Title: TGGT1_240220 – Uncharacterized protein in Toxoplasma gondii

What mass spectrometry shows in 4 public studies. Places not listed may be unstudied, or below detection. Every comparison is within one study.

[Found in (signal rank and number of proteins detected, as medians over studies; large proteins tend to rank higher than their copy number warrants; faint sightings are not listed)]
• tachyzoites [rank 1300 of 4800 (2 studies, 960 to 1600)]
• cultured cells [rank 1500 of 2600 (1 study)]

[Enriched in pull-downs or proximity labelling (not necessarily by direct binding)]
• streptavidin pull-downs of biotinylated proteins from Toxoplasma gondii RH tachyzoites | TgTEP-TurboID vs wild type, 30 min biotin | 20-fold (n=3)